Title: Lipids in fasting human blood plasma before a control fat meal

Healthy adults in a crossover nutrition study gave blood plasma after fasting, just before eating a test meal made with a blend of corn, safflower, sunflower and olive oils. Lipids were extracted with methanol and methyl tert-butyl ether and measured by reversed-phase liquid chromatography with mass spectrometry in positive ion mode. Amounts were estimated against one spiked internal standard per lipid class. The study was designed to test whether different mass spectrometers give the same answers on identical samples.

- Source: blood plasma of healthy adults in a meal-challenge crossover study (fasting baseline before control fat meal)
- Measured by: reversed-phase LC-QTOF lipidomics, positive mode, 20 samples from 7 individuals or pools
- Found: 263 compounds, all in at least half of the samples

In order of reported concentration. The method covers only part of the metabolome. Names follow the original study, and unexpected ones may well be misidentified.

PC 34:2; TG 52:2; TG 52:3; PC 36:2; PC 36:4; PC 34:1; PC 38:4; PC 36:3; PC 38:6; TG 52:4; TG 50:2; TG 54:4; TG 54:3.
CE 18:2; TG 50:1; SM 34:1;O2; PC 38:5; TG 54:5; TG 50:3; CE 20:4; PC 38:3; CE 16:0; PC 36:1; LPC 16:0; TG 48:1; TG 54:6.
TG 54:2; SM 42:2;O2; TG 56:6; PC 40:6; TG 56:7; TG 52:1; SM 40:1;O2; TG 56:5; SM 36:2;O2; Cholesterol; LPC 18:2; PC O-38:5; PC 36:5.
SM 42:3;O2; TG 48:2; PC 32:1; PC 34:3; SM 36:1;O2; PC 32:0; TG 51:2; TG 52:5; CE 18:1; PC P-36:4 or PC O-36:5; LPC 18:0; SM 34:2;O2; PC 40:5.
SM 38:1;O2; SM 40:2;O2; SM 42:1;O2; TG 53:3; PC 35:2; TG 53:2; LPC 18:1; TG 51:3; PC O-38:4; TG 50:4; TG 56:8; PC P-34:2 or PC O-34:3; SM 32:1;O2.
SM 41:1;O2; PC 40:7; TG 48:0; TG 64:2; CE 22:6; PC 30:0; CE 18:3; SM 41:2;O2; TG 54:7; PC O-38:6 or PC P-38:5; PC 33:2; CE 20:5; TG 53:4.
TG 48:3; SM 38:2;O2; Cer 42:1;O2; PC 37:4; TG 49:1; TG 46:0; TG 49:2; PC 32:2; SM 33:1;O2; PC 33:1; TG 56:4; SM 39:1;O2; PC O-34:2.
TG 46:1; PC 35:1; LPC 20:4; TG 54:1; TG 50:0; PC 34:0; SM 34:0; CE 16:1; PC 38:2; CE 22:2; DG 36:3; PC 40:4; TG 58:8.
TG 56:3; TG 58:9; CE 20:3; TG 51:4; DG 36:2; PC O-32:0; TG 52:0; Cer 42:2;O2; PC O-36:2; PE 38:4; PE P-38:4 or PE O-38:5; PC 35:4; TG 54:0.
TG 44:0; PC 35:3; PC O-36:3; Cer 40:1;O2; TG 46:2; TG 58:6; PC O-40:7; PC P-40:4 or PC O-40:5; PC O-38:7 or PC P-38:6; PC 34:4; Cer 41:1;O2; Hex2Cer 34:1;O2; TG 52:6.
PC 37:2; PC O-44:5 or PC P-44:4; TG 42:0; TG 56:2; TG 50:5; CE 18:0; TG 53:1; TG 49:0; PE P-36:4 or PE O-36:5; LPC 20:3; PC P-42:4 or PC O-42:5; SM 43:2;O2; TG 40:0.
TG 58:10; TG 48:4; PC O-40:6 or PC P-40:5; PC 40:8; PC P-40:3 or PC O-40:4; TG 55:3; TG 58:2; TG 49:3; TG 56:1; LPE 22:3; PC 31:0; PC 33:0; DG 34:1.
PE O-38:6; PC O-42:6 or PC P-42:5; TG 51:1; DG 36:4; PC O-40:7 or PC P-40:6; SM 36:0;O2; TG 44:1; DG 34:2; LPC 16:1; PE 38:6; PC O-36:6; TG 58:5; PC 38:1.
DG 36:0; TG 46:3; TG 58:1; PC 37:6; SM 32:2;O2; PE 36:4; PE 36:2; PC 36:6; TG 55:2; TG 56:9; TG 60:2; TG 56:0; HexCer 42:1;O2.
PE 34:2; PE O-36:3; TG 58:3; PC 39:4; TG 53:0; SM 43:1;O2; TG 60:3; PC 38:7; SM 36:3;O2; LPC 14:0; Cer 34:1;O2; DG 34:0; SM 40:0;O2.
TG 51:5; PC O-34:0; LPC 15:0; TG 55:1; CAR 10:0; TG 54:8; TG 58:4; SM 30:1;O2; TG 44:2; TG 60:1; DG 38:5; HexCer 40:1;O2; TG 42:1.
DG 38:6; CAR 10:1; TG 57:1; DG 32:0; PE O-40:5 or PE P-40:4; PC 28:0; TG 57:2; CAR 18:1; TG 56:10; SM 32:0;O2; Cer 38:1;O2; PE O-36:2 or PE P-36:1; PC 42:10.
PE O-40:6 or PE P-40:5; PC O-42:3 or PC P-42:2; HexCer 42:2;O2; TG 59:2; PC O-32:2; TG 46:4; LPC 20:5; TG 48:5; TG 50:6; PC 31:1; CE 20:2; PE 36:1; TG 58:0.
PE O-34:2 or PE P-34:1; DG 36:1; LPC 22:5; LPC 18:3; TG 59:3; DG 36:5; CAR 18:2; TG 60:4; DG 32:1; TG 62:3; DG 34:3; LPE 18:2; TG 62:2.
TG 60:6; TG 40:1; LPE 20:4; CAR 8:0; Cer 36:1;O2; PC 37:5; TG 62:4; TG 60:5; TG 46:5; TG 42:2; TG 54:9; TG 42:3; TG 64:4.
TG 48:6; TG 64:3; DG 36:6.

Phosphatidylcholines such as PC 34:2, PC 36:2 and PC 34:1, together with triglycerides rich in 18-carbon chains (TG 52:2, TG 52:3), lead the list, which fits lipoprotein-rich plasma.